**Homo sapiens GZMB, Granzyme B [P10144]**

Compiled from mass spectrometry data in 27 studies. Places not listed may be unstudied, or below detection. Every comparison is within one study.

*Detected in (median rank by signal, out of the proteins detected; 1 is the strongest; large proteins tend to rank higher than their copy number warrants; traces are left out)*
- CD8+ CAR-T cells | rank 82 of 6400 (1 study)
- CD8+ T cell clones | rank 180 of 2800 (1 study)
- adipose tissue mast cells | rank 190 of 3000 (1 study)
- skin mast cells | rank 220 of 2900 (1 study)
- T cells | rank 270 of 4000 (5 studies, 110 to 630)
- activated CD4+ T cells | rank 390 of 3400 (1 study)
- CD4+ CAR-T cells | rank 720 of 5100 (1 study)
- skin-derived mast cells | rank 1200 of 4100 (1 study)
- lymphoma cell lines | rank 2000 of 9100 (1 study)
- CD4+ T cells | rank 2200 of 7700 (3 studies, 640 to 4000)
- low-density neutrophils | rank 1900 of 3100 (1 study)
- TEX cells | rank 3100 of 6800 (1 study)
- iPSC-derived cardiomyocytes | rank 3800 of 6000 (1 study)
- head and neck squamous cell carcinoma tumor | rank 6300 of 9200 (1 study)

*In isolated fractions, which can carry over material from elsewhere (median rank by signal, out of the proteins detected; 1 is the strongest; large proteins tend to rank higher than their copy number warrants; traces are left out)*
- primary NK cells, extracellular vesicles | rank 300 of 1700 (1 study)
- LS1034 cells, culture medium | rank 710 of 5700 (1 study)
- SW480 cells, culture medium | rank 1200 of 5100 (1 study)

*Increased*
- human CD4+ T cells isolated from peripheral blood | anti-CD3/CD28 activation (12 h) vs unstimulated | 8.8-fold (n=3)
- human CD4+ T cells infected in vitro with wild-type HIV-1 | tazemetostat vs DMSO, wild-type HIV-1 infection | 4.9-fold (n=6)
- human CD8+ T cells isolated from peripheral blood | anti-CD3/CD28 activation with IL-2 (24 h) vs unstimulated | 16-fold (n=3)
- human induced pluripotent stem cells differentiated into keratinocytes in culture | day 17 of differentiation vs day 0 | quantified only in Day 17 (n=5)
- early-stage non-small cell lung cancer tumours | large cell neuroendocrine carcinoma vs adenocarcinoma | 1.4-fold (n=10)
- IL-2 expanded human MAIT cells isolated from blood and cultured | stimulation (anti-CD3/CD28, IL-12, IL-18, 18 h) vs IL-2 only | 7.4-fold (n=4)
- in vitro stimulated primary human T cells | chronic vs acute stimulation at day 6 | 6-fold (n=3)
- in vitro stimulated primary human T cells | chronic vs acute stimulation at day 8 | 18-fold (n=3)

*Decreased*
- chronically stimulated human primary CD8+ T cells expanded in culture | TWS119 (7 µmol/L) vs DMSO | 2.4-fold (n=3)
- human induced pluripotent stem cells differentiated into keratinocytes in culture | passage 0 vs day 17 of differentiation | 1.7-fold (n=5)

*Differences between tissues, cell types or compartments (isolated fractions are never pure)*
- Homo sapiens CD4+ T cells | nucleus vs cytosol, resting cells | 2.5-fold higher (n=3)